Title: Dld, Dihydrolipoyl dehydrogenase in Mesocricetus auratus

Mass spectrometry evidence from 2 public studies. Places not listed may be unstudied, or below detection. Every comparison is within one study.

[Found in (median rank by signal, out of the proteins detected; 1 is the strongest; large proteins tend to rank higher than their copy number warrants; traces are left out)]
* inferior colliculus — no. 190 of 5000 (1 study)
* BHK-21 cells — no. 400 of 7000 (1 study)

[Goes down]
* hamster BHK-21 fibroblast cells; 4 °C cold exposure vs 37 °C: 1.4-fold (n=4)